Title: I79_004954 (Insulin-degrading enzyme), Cricetulus griseus

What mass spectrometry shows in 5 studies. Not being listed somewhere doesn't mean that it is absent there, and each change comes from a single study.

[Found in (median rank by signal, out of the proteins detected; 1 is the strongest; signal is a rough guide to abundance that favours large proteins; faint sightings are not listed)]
• CHO-K1GS cells	no. 520 of 4700 (1 study)
• CHO-K1 cells	no. 720 of 4400 (3 studies, 400 to 1000)
• V79 cells	no. 860 of 2200 (1 study)

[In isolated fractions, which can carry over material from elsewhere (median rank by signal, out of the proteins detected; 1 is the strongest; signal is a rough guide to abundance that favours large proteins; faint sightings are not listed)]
• CHO cells, culture medium	no. 85 of 1400 (1 study)